**HMG-coA reductase degradation 3, isoform A (Hrd3) in Drosophila melanogaster [Q9V415]**

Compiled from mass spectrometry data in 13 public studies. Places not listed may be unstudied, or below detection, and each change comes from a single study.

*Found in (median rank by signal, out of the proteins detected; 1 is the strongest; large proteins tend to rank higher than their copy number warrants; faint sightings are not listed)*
- S2R+ cells	rank 1100 of 4200 (1 study)
- male accessory gland	rank 810 of 1500 (1 study)
- midgut	rank 1600 of 2400 (1 study)
- head	rank 3000 of 5300 (3 studies, 2200 to 3600)
- testis	rank 3300 of 5700 (1 study)
- prepupa	rank 3600 of 6900 (1 study)

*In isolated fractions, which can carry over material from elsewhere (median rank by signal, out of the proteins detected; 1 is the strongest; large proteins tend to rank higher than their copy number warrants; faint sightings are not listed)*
- S2 cells, lipid droplets	rank 810 of 4100 (1 study)
- L2-4 cells, membranes	rank 910 of 3900 (1 study)

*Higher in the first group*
- salm knockdown vs wild type, in indirect flight muscles of adult Drosophila melanogaster: 1.5-fold (n=2)

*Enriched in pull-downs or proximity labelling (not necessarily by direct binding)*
- Golgi Mgat2-TurboID vs cytosolic V5-TurboID labeling, in NeutrAvidin pull-downs of biotinylated proteins from fat body of Drosophila melanogaster larvae 6 h after wing imaginal disc ablation: 71-fold (n=3)
- ER BirA*G3-ER vs cytosolic V5-TurboID labeling, in NeutrAvidin pull-downs of biotinylated proteins from fat body of Drosophila melanogaster larvae 6 h after wing imaginal disc ablation: 28-fold (n=3)
- Golgi Mgat2-TurboID vs lacZ without TurboID, in NeutrAvidin pull-downs of biotinylated proteins from fat body of Drosophila melanogaster larvae 6 h after wing imaginal disc ablation: 68-fold (n=3)
- Golgi Mgat2-TurboID vs cytosolic V5-TurboID labeling, in NeutrAvidin pull-downs of biotinylated proteins from fat body of Drosophila melanogaster larvae 0 h after wing imaginal disc ablation: 120-fold (n=3); this study has 4 more such comparisons
- dSTING-MiniTurbo pull-down vs EGFP control, in streptavidin pull-downs of biotinylated proteins from Drosophila S2 cells: 5.1-fold (n=6)

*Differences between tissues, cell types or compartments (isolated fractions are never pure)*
- jump muscle vs flight muscle, in Drosophila melanogaster: 2-fold higher (n=2)